CTHT_0031810 Peptidase M20 dimerisation domain-containing protein, Chaetomium thermophilum

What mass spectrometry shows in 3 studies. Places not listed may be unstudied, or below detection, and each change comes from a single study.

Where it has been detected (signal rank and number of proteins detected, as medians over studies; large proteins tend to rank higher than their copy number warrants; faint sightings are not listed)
mycelium [no. 410 of 3700 (1 study)]
cultured cells [no. 1100 of 5000 (1 study)]

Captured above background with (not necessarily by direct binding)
ribosome-pellet fraction of anti-FLAG pull-downs from Chaetomium thermophilum membranes | SND3-TwinStrep/CCDC47-FLAG pull-down vs wild-type control pull-down, both in the ribosome-pellet fraction | quantified only in SND3/CCDC47 pellet (n=4)